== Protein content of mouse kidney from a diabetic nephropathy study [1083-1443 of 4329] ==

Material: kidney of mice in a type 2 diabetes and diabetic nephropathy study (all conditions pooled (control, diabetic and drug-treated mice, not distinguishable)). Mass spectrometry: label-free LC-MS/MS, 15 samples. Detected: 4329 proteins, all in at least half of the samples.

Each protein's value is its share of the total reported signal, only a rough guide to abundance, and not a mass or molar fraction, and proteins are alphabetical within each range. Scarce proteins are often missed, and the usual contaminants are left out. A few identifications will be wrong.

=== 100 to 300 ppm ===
gene	accession	name
Acot2	Q9QYR9	Acyl-coenzyme A thioesterase 2, mitochondrial
Actbl2	Q8BFZ3	Beta-actin-like protein 2
Amt	Q8CFA2	Aminomethyltransferase, mitochondrial
Ankfy1	Q810B6	Rabankyrin-5
Ap1g1	P22892	AP-1 complex subunit gamma-1
Ap1m1	P35585	AP-1 complex subunit mu-1
Apmap	Q9D7N9	Adipocyte plasma membrane-associated protein
Arf4	P61750	ADP-ribosylation factor 4
Arpc4	P59999	Actin-related protein 2/3 complex subunit 4
Arpc5	Q9CPW4	Actin-related protein 2/3 complex subunit 5
Asph	Q8BSY0	Aspartyl/asparaginyl beta-hydroxylase
Atad3a	Q925I1	ATPase family AAA domain-containing protein 3A
Atp6v0c	P63082	V-type proton ATPase 16 kDa proteolipid subunit c
Atp6v1d	P57746	V-type proton ATPase subunit D
Blmh	Q8R016	Bleomycin hydrolase
C4b	P01029	Complement C4-B
Ca1	P13634	Carbonic anhydrase 1
Capns1	O88456	Calpain small subunit 1
Caprin1	Q60865	Caprin-1
Cd81	P35762	CD81 antigen
Cenpv	Q9CXS4	Centromere protein V
Ckap4	Q8BMK4	Cytoskeleton-associated protein 4
Clic5	Q8BXK9	Chloride intracellular channel protein 5
Clpp	O88696	ATP-dependent Clp protease proteolytic subunit, mitochondrial
Clta	O08585	Clathrin light chain A
Cltb	Q6IRU5	Clathrin light chain B
Cmpk2	Q3U5Q7	UMP-CMP kinase 2, mitochondrial
Cobll1	Q3UMF0	Cordon-bleu protein-like 1
Cops2	P61202	COP9 signalosome complex subunit 2
Coro1c	Q9WUM4	Coronin-1C
Cpq	Q9WVJ3	Carboxypeptidase Q
Ctsl	P06797	Procathepsin L
Cyfip1	Q7TMB8	Cytoplasmic FMR1-interacting protein 1
Cyp2e1	Q05421	Cytochrome P450 2E1
Cyp4a10	O88833	Cytochrome P450 4A10
Cyp51a1	Q8K0C4	Lanosterol 14-alpha demethylase
Ddah2	Q99LD8	Putative hydrolase DDAH2
Ddc	O88533	Aromatic-L-amino-acid decarboxylase
Dlg1	Q811D0	Disks large homolog 1
Dnaja2	Q9QYJ0	DnaJ homolog subfamily A member 2
Dync1i2	O88487	Cytoplasmic dynein 1 intermediate chain 2
Dynll1	P63168	Dynein light chain 1, cytoplasmic
Eci3	Q78JN3	Enoyl-CoA delta isomerase 3, peroxisomal
Efhd2	Q9D8Y0	EF-hand domain-containing protein D2
Ehd3	Q9QXY6	EH domain-containing protein 3
Eif2s1	Q6ZWX6	Eukaryotic translation initiation factor 2 subunit 1
Eif3e	P60229	Eukaryotic translation initiation factor 3 subunit E
Eif3f	Q9DCH4	Eukaryotic translation initiation factor 3 subunit F
Eif3m	Q99JX4	Eukaryotic translation initiation factor 3 subunit M
Eif4a2	P10630	Eukaryotic initiation factor 4A-II
Enpp3	Q6DYE8	Ectonucleotide pyrophosphatase/phosphodiesterase family member 3
Epb41l2	O70318	Band 4.1-like protein 2
Epb41l3	Q9WV92	Band 4.1-like protein 3
Erh	P84089	Enhancer of rudimentary homolog
Erp44	Q9D1Q6	Endoplasmic reticulum resident protein 44
F9	P16294	Coagulation factor IX
Farsa	Q8C0C7	Phenylalanine--tRNA ligase alpha subunit
Fbl	P35550	rRNA 2'-O-methyltransferase fibrillarin
Fkbp2	P45878	Peptidyl-prolyl cis-trans isomerase FKBP2
Gas2	P11862	Growth arrest-specific protein 2
Gfm1	Q8K0D5	Elongation factor G, mitochondrial
Glb1	P23780	Beta-galactosidase
Glrx3	Q9CQM9	Glutaredoxin-3
Gnai3	Q9DC51	Guanine nucleotide-binding protein G(i) subunit alpha-3
Gnb2	P62880	Guanine nucleotide-binding protein G(I)/G(S)/G(T) subunit beta-2
Gpd1l	Q3ULJ0	Glycerol-3-phosphate dehydrogenase 1-like protein
Gsta1	P13745	Glutathione S-transferase A1
Gsta3	P30115	Glutathione S-transferase A3
H1-1	P43275	Histone H1.1
Hpcal1	P62748	Hippocalcin-like protein 1
Hrg	Q9ESB3	Histidine-rich glycoprotein
Iars1	Q8BU30	Isoleucine--tRNA ligase, cytoplasmic
Igkc	P01837	Immunoglobulin kappa constant
Ipo5	Q8BKC5	Importin-5
Isoc1	Q91V64	Isochorismatase domain-containing protein 1
Isyna1	Q9JHU9	Inositol-3-phosphate synthase 1
Itga3	Q62470	Integrin alpha-3
Itih2	Q61703	Inter-alpha-trypsin inhibitor heavy chain H2
Kars1	Q99MN1	Lysine--tRNA ligase
Kctd12	Q6WVG3	BTB/POZ domain-containing protein KCTD12
Kyat1	Q8BTY1	Kynurenine--oxoglutarate transaminase 1
Lman1	Q9D0F3	Protein ERGIC-53
Lman2	Q9DBH5	Vesicular integral-membrane protein VIP36
Mecp2	Q9Z2D6	Methyl-CpG-binding protein 2
Mgst3	Q9CPU4	Glutathione S-transferase 3, mitochondrial
Mpc1	P63030	Mitochondrial pyruvate carrier 1
Myg1	Q9JK81	MYG1 exonuclease
Myo7b	Q99MZ6	Unconventional myosin-VIIb
Naxd	Q9CZ42	ATP-dependent (S)-NAD(P)H-hydrate dehydratase
Ndufb1	P0DN34	NADH dehydrogenase [ubiquinone] 1 beta subcomplex subunit 1
Ndufb11	O09111	NADH dehydrogenase [ubiquinone] 1 beta subcomplex subunit 11, mitochondrial
Ndufv3	Q3U422	NADH:ubiquinone oxidoreductase core subunit V3
Nherf2	Q9JHL1	Na(+)/H(+) exchange regulatory cofactor NHE-RF2
Nme1	P15532	Nucleoside diphosphate kinase A
Nomo1	Q6GQT9	BOS complex subunit NOMO1
Nudc	O35685	Nuclear migration protein nudC
Pafah1b2	Q61206	Platelet-activating factor acetylhydrolase IB subunit alpha2
Pdlim5	Q8CI51	PDZ and LIM domain protein 5
Pfkm	P47857	ATP-dependent 6-phosphofructokinase, muscle type
Pgm3	Q9CYR6	Phosphoacetylglucosamine mutase
Pgrmc1	O55022	Membrane-associated progesterone receptor component 1
Picalm	Q7M6Y3	Phosphatidylinositol-binding clathrin assembly protein
Pigr	O70570	Polymeric immunoglobulin receptor
Pip4k2c	Q91XU3	Phosphatidylinositol 5-phosphate 4-kinase type-2 gamma
Pitpna	P53810	Phosphatidylinositol transfer protein alpha isoform
Plxnb2	B2RXS4	Plexin-B2
Pmpca	Q9DC61	Mitochondrial-processing peptidase subunit alpha
Ppp2ca	P63330	Serine/threonine-protein phosphatase 2A catalytic subunit alpha isoform
Prdx4	O08807	Peroxiredoxin-4
Prkar2a	P12367	cAMP-dependent protein kinase type II-alpha regulatory subunit
Psmc2	P46471	26S proteasome regulatory subunit 7
Psmd6	Q99JI4	26S proteasome non-ATPase regulatory subunit 6
Psmd7	P26516	26S proteasome non-ATPase regulatory subunit 7
Psme2	P97372	Proteasome activator complex subunit 2
Ptges3	Q9R0Q7	Prostaglandin E synthase 3
Ptgr2	Q8VDQ1	Prostaglandin reductase 2
Ptms	Q9D0J8	Parathymosin
Ptpn6	P29351	Tyrosine-protein phosphatase non-receptor type 6
Pura	P42669	Transcriptional activator protein Pur-alpha
Rab10	P61027	Ras-related protein Rab-10
Rdh16	O54909	Retinol dehydrogenase 16
Retsat	Q64FW2	All-trans-retinol 13,14-reductase
Rigi	Q6Q899	Antiviral innate immune response receptor RIG-I
Rmdn1	Q9DCV4	Regulator of microtubule dynamics protein 1
Rpl14	Q9CR57	Large ribosomal subunit protein eL14
Rpl19	P84099	Large ribosomal subunit protein eL19
Rpl21	O09167	Large ribosomal subunit protein eL21
Rpl27a	P14115	Large ribosomal subunit protein uL15
Rpl30	P62889	Large ribosomal subunit protein eL30
Rpl31	P62900	Large ribosomal subunit protein eL31
Rpl32/Rpl32-ps	P62911	Large ribosomal subunit protein eL32
Rpl38	Q9JJI8	Large ribosomal subunit protein eL38
Rps10	P63325	Small ribosomal subunit protein eS10
Rps15	P62843	Small ribosomal subunit protein uS19
Rps23	P62267	Small ribosomal subunit protein uS12
RTRAF	Q9CQE8	RNA transcription, translation and transport factor protein
Samd9l	Q69Z37	Sterile alpha motif domain-containing protein 9-like
Sdr39u1	Q5M8N4	Epimerase family protein SDR39U1
Sec23a	Q01405	Protein transport protein Sec23A
Sec24c	A0A286YDI8	SEC24 homolog C, COPII coat complex component
Sepsecs	Q6P6M7	O-phosphoseryl-tRNA(Sec) selenium transferase
Serpinb6	Q60854	Serpin B6
Serpinb9	O08797	Leukocyte elastase inhibitor
Sfxn3	Q91V61	Sideroflexin-3
Sh3bgrl	Q9JJU8	Adapter Sh3bgrl
Shmt1	P50431	Serine hydroxymethyltransferase, cytosolic
Slc12a3	P59158	Solute carrier family 12 member 3
Slc22a1	O08966	Solute carrier family 22 member 1
Slc22a6	Q8VC69	Solute carrier family 22 member 6
Slc25a15	Q9WVD5	Mitochondrial ornithine transporter 1
Slc25a20	Q9Z2Z6	Mitochondrial carnitine/acylcarnitine carrier protein
Slc2a2	P14246	Solute carrier family 2, facilitated glucose transporter member 2
Slc5a10	Q5SWY8	Sodium/mannose cotransporter SLC5A10
Sntb2	Q61235	Beta-2-syntrophin
Snx2	Q9CWK8	Sorting nexin-2
Snx3	O70492	Sorting nexin-3
Sorbs2	Q3UTJ2	Sorbin and SH3 domain-containing protein 2
Srsf2	Q62093	Serine/arginine-rich splicing factor 2
Srsf7	Q8BL97	Serine/arginine-rich splicing factor 7
Stt3a	P46978	Dolichyl-diphosphooligosaccharide--protein glycosyltransferase subunit STT3A
Stxbp2	Q64324	Syntaxin-binding protein 2
Sult1c2	Q9D939	Sulfotransferase 1C2
Tgfbi	P82198	Transforming growth factor-beta-induced protein ig-h3
Timm9	Q9WV98	Mitochondrial import inner membrane translocase subunit Tim9
Tjp1	P39447	Tight junction protein 1
Tmed2	Q9R0Q3	Transmembrane emp24 domain-containing protein 2
Tmod3	Q9JHJ0	Tropomodulin-3
Tpr	F6ZDS4	Nucleoprotein TPR
Tpt1	P63028	Translationally-controlled tumor protein
Ttc38	A3KMP2	Tetratricopeptide repeat protein 38
Txnrd2	Q9JLT4	Thioredoxin reductase 2, mitochondrial
U2af2	P26369	Splicing factor U2AF 65 kDa subunit
Ugt2b17	P17717	UDP-glucuronosyltransferase 2B17
Ugt3a1	Q3UP75	UDP-glucuronosyltransferase 3A1
Upf1	Q9EPU0	Regulator of nonsense transcripts 1
Usp9x	P70398	Ubiquitin carboxyl-terminal hydrolase 9X
Vamp8	O70404	Vesicle-associated membrane protein 8
Vapb	Q9QY76	Vesicle-associated membrane protein-associated protein B
Vps26a	P40336	Vacuolar protein sorting-associated protein 26A
Xpnpep1	Q6P1B1	Xaa-Pro aminopeptidase 1

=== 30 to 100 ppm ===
gene	accession	name
Abracl	Q4KML4	Costars family protein ABRACL
Acp6	Q8BP40	Lysophosphatidic acid phosphatase type 6
Acsf3	Q3URE1	Malonate--CoA ligase ACSF3, mitochondrial
Acyp1	P56376	Acylphosphatase-1
Add1	Q9QYC0	Alpha-adducin
Adsl	P54822	Adenylosuccinate lyase
Aimp1	P31230	Aminoacyl tRNA synthase complex-interacting multifunctional protein 1
Ak1	Q9R0Y5	Adenylate kinase isoenzyme 1
Akr1e2	Q9DCT1	1,5-anhydro-D-fructose reductase
Aldh16a1	Q571I9	Aldehyde dehydrogenase family 16 member A1
Amn	Q99JB7	Protein amnionless
Ankrd17	Q99NH0	Ankyrin repeat domain-containing protein 17
Anp32b	Q9EST5	Acidic leucine-rich nuclear phosphoprotein 32 family member B
Aoc3	O70423	Amine oxidase [copper-containing] 3
Ap2a1	P17426	AP-2 complex subunit alpha-1
Ap3b1	Q9Z1T1	AP-3 complex subunit beta-1
Apoa2	P09813	Apolipoprotein A-II
Apoo	Q9DCZ4	MICOS complex subunit Mic26
Apool	Q78IK4	MICOS complex subunit Mic27
Aprt	P08030	Adenine phosphoribosyltransferase
Arf5	P84084	ADP-ribosylation factor 5
Arpc1a	Q9R0Q6	Actin-related protein 2/3 complex subunit 1A
As3mt	Q91WU5	Arsenite methyltransferase
Aspdh	Q9DCQ2	Aspartate dehydrogenase domain-containing protein
Atl3	Q91YH5	Atlastin-3
Atp2b1	G5E829	Plasma membrane calcium-transporting ATPase 1
Atp5if1	O35143	ATPase inhibitor, mitochondrial
Atp6v1f	Q9D1K2	V-type proton ATPase subunit F
Atp6v1g3	Q8BMC1	V-type proton ATPase subunit G 3
Bckdhb	Q6P3A8	2-oxoisovalerate dehydrogenase subunit beta, mitochondrial
Btf3l4	Q9CQH7	Transcription factor BTF3 homolog 4
Camk2d	Q6PHZ2	Calcium/calmodulin-dependent protein kinase type II subunit delta
Cbs	Q91WT9	Cystathionine beta-synthase
Cbx3	P23198	Chromobox protein homolog 3
Cd36	Q08857	Platelet glycoprotein 4
Cdh1	P09803	Cadherin-1
Chchd4	Q8VEA4	Mitochondrial intermembrane space import and assembly protein 40
Cnn3	Q9DAW9	Calponin-3
Cnpy2	Q9QXT0	Protein canopy homolog 2
Col4a3	Q9QZS0	Collagen alpha-3(IV) chain
Cope	O89079	Coatomer subunit epsilon
Cops4	O88544	COP9 signalosome complex subunit 4
Cpne1	Q8C166	Copine-1
Cpne3	Q8BT60	Copine-3
Ctss	O70370	Cathepsin S
Cygb	Q9CX80	Cytoglobin
Dcn	P28654	Decorin
Ddx17	Q501J6	Probable ATP-dependent RNA helicase DDX17
Ddx21	Q9JIK5	Nucleolar RNA helicase 2
Dnaja1	P63037	DnaJ homolog subfamily A member 1
Dnajb11	Q99KV1	DnaJ homolog subfamily B member 11
Echdc3	Q9D7J9	Enoyl-CoA hydratase domain-containing protein 3, mitochondrial
Eftud2	O08810	116 kDa U5 small nuclear ribonucleoprotein component
Eif3d	O70194	Eukaryotic translation initiation factor 3 subunit D
Eif3i	Q9QZD9	Eukaryotic translation initiation factor 3 subunit I
Eif4a3	Q91VC3	Eukaryotic initiation factor 4A-III
Eif4g1	Q6NZJ6	Eukaryotic translation initiation factor 4 gamma 1
Elob	P62869	Elongin-B
Epb41l1	Q9Z2H5	Band 4.1-like protein 1
Epcam	Q99JW5	Epithelial cell adhesion molecule
Erap1	Q9EQH2	Endoplasmic reticulum aminopeptidase 1
FAM120A	Q6A0A9	Constitutive coactivator of PPAR-gamma-like protein 1
Fam151a	Q8QZW3	Protein FAM151A
Farsb	Q9WUA2	Phenylalanine--tRNA ligase beta subunit
Fau	P62862	Ubiquitin-like FUBI-ribosomal protein eS30 fusion protein
Fetub	Q9QXC1	Fetuin-B
Fggy	A2AJL3	FGGY carbohydrate kinase domain-containing protein
Fmo5	P97872	Flavin-containing monooxygenase 5
Folr1	P35846	Folate receptor alpha
Galk1	Q9R0N0	Galactokinase
Gbe1	Q9D6Y9	1,4-alpha-glucan-branching enzyme
Gipc2	Q9Z2H7	PDZ domain-containing protein GIPC2
Glyctk	Q8QZY2	Glycerate kinase
Gmpr	Q9DCZ1	GMP reductase 1
Gphn	Q8BUV3	Gephyrin
Grb2	Q60631	Growth factor receptor-bound protein 2
H2-Aa	P14434	H-2 class II histocompatibility antigen, A-B alpha chain
Hacl1	Q9QXE0	2-hydroxyacyl-CoA lyase 1
Hdgf	P51859	Hepatoma-derived growth factor
Ide	Q9JHR7	Insulin-degrading enzyme
Ighg3	P03987	Ig gamma-3 chain C region
Ilf3	Q9Z1X4	Interleukin enhancer-binding factor 3
Isg15	Q64339	Ubiquitin-like protein ISG15
Itgav	P43406	Integrin alpha-V
Itpa	Q9D892	Inosine triphosphate pyrophosphatase
Jchain	P01592	Immunoglobulin J chain
Jup	Q02257	Junction plakoglobin
Kmo	Q91WN4	Kynurenine 3-monooxygenase
Lasp1	Q61792	LIM and SH3 domain protein 1
Lgmn	O89017	Legumain
Lims1	Q99JW4	LIM and senescent cell antigen-like-containing domain protein 1
Lrrc59	Q922Q8	Leucine-rich repeat-containing protein 59
Macroh2a2	Q8CCK0	Core histone macro-H2A.2
Maoa	Q64133	Amine oxidase [flavin-containing] A
Mapre1	Q61166	Microtubule-associated protein RP/EB family member 1
Mars1	Q68FL6	Methionine--tRNA ligase, cytoplasmic
Mpi	Q924M7	Mannose-6-phosphate isomerase
Mpp1	P70290	55 kDa erythrocyte membrane protein
Mrc1	Q61830	Macrophage mannose receptor 1
Mrpl12	Q9DB15	Large ribosomal subunit protein bL12m
Mrps22	Q9CXW2	Small ribosomal subunit protein mS22
Mtap	Q9CQ65	S-methyl-5'-thioadenosine phosphorylase
Mtco1	P00397	Cytochrome c oxidase subunit 1
Mtnd1	P03888	NADH-ubiquinone oxidoreductase chain 1
Naga	Q9QWR8	Alpha-N-acetylgalactosaminidase
Nans	Q99J77	N-acetylneuraminate-9-phosphate synthase
Nap1l4	Q78ZA7	Nucleosome assembly protein 1-like 4
Napa	Q9DB05	Alpha-soluble NSF attachment protein
Nat8	Q9JIY7	N-acetyltransferase 8
Nckap1	P28660	Nck-associated protein 1
Niban1	Q3UW53	Protein Niban 1
Nop56	Q9D6Z1	Nucleolar protein 56
Nt5c2	Q3V1L4	Cytosolic purine 5'-nucleotidase
Nudt12	Q9DCN1	NAD-capped RNA hydrolase NUDT12
Pafah1b1	P63005	Platelet-activating factor acetylhydrolase IB subunit beta
Pgp	Q8CHP8	Glycerol-3-phosphate phosphatase
Phpt1	Q9DAK9	14 kDa phosphohistidine phosphatase
Phyh	O35386	Phytanoyl-CoA dioxygenase, peroxisomal
Pklr	P53657	Pyruvate kinase PKLR
Plaa	P27612	Phospholipase A-2-activating protein
Plvap	Q91VC4	Plasmalemma vesicle-associated protein
Pm20d1	Q8C165	N-fatty-acyl-amino acid synthase/hydrolase PM20D1
Poldip2	Q91VA6	Polymerase delta-interacting protein 2
Ppp1cc	P63087	Serine/threonine-protein phosphatase PP1-gamma catalytic subunit
Prep	Q9QUR6	Prolyl endopeptidase
Prkar1a	Q9DBC7	cAMP-dependent protein kinase type I-alpha regulatory subunit
Psmb3	Q9R1P1	Proteasome subunit beta type-3
Psmb5	O55234	Proteasome subunit beta type-5
Psmd12	Q9D8W5	26S proteasome non-ATPase regulatory subunit 12
Psmd13	Q9WVJ2	26S proteasome non-ATPase regulatory subunit 13
Psmd14	O35593	26S proteasome non-ATPase regulatory subunit 14
Ptges2	Q8BWM0	Prostaglandin E synthase 2
Rab1b	Q9D1G1	Ras-related protein Rab-1B
Rab21	P35282	Ras-related protein Rab-21
Rap1a	P62835	Ras-related protein Rap-1A
Rbbp7	Q60973	Histone-binding protein RBBP7
Rbbp9	O88851	Serine hydrolase RBBP9
Rbmx/Rbmxl1	Q9WV02	RNA-binding motif protein, X chromosome
Rhot1	Q8BG51	Mitochondrial Rho GTPase 1
Rmdn3	Q3UJU9	Regulator of microtubule dynamics protein 3
Rpl13a	P19253	Large ribosomal subunit protein uL13
Rpl28	P41105	Large ribosomal subunit protein eL28
Rpl29	P47915	Large ribosomal subunit protein eL29
Rpl34	Q9D1R9	Large ribosomal subunit protein eL34
Rpl36a	P83882	Large ribosomal subunit protein eL42
Rplp1	P47955	Large ribosomal subunit protein P1
Rps24	P62849	Small ribosomal subunit protein eS24
Rps27	Q6ZWU9	Small ribosomal subunit protein eS27
Rsu1	Q01730	Ras suppressor protein 1
Rtn4ip1	Q924D0	NAD(P)H oxidoreductase RTN4IP1, mitochondrial
Ruvbl2	Q9WTM5	RuvB-like 2
S100a4	P07091	Protein S100-A4
Sar1b	Q9CQC9	Small COPII coat GTPase SAR1B
Scamp1	Q8K021	Secretory carrier-associated membrane protein 1
Scly	Q9JLI6	Selenocysteine lyase
Sec22b	O08547	Vesicle-trafficking protein SEC22b
Selenoo	Q9DBC0	Protein adenylyltransferase SelO, mitochondrial
Serpinf1	P97298	Pigment epithelium-derived factor
Sf3a1	Q8K4Z5	Splicing factor 3A subunit 1
Skp1	Q9WTX5	S-phase kinase-associated protein 1
Slc5a1	Q8C3K6	Sodium/glucose cotransporter 1
Snap23	O09044	Synaptosomal-associated protein 23
Sod3	O09164	Extracellular superoxide dismutase [Cu-Zn]
Ssb	P32067	Lupus La protein homolog
Stard10	Q9JMD3	START domain-containing protein 10
Stat3	P42227	Signal transducer and activator of transcription 3
Stt3b	Q3TDQ1	Dolichyl-diphosphooligosaccharide--protein glycosyltransferase subunit STT3B
Sugt1	Q9CX34	Protein SGT1 homolog
Sumo2	P61957	Small ubiquitin-related modifier 2
Sypl1	O09117	Synaptophysin-like protein 1
Tars1	Q9D0R2	Threonine--tRNA ligase 1, cytoplasmic
Tfam	P40630	Transcription factor A, mitochondrial
Tmem205	Q91XE8	Transmembrane protein 205
Tmt1b	Q9DD20	Thiol S-methyltransferase TMT1B
Tomm40	Q9QYA2	Mitochondrial import receptor subunit TOM40 homolog
Tpd52l2	Q9CYZ2	Tumor protein D54
Ube2v1	Q9CZY3	Ubiquitin-conjugating enzyme E2 variant 1
Ubr4	A2AN08	E3 ubiquitin-protein ligase UBR4
Ucp1	P12242	Mitochondrial brown fat uncoupling protein 1
Vnn1	Q9Z0K8	Pantetheinase
Zmpste24	Q80W54	CAAX prenyl protease 1 homolog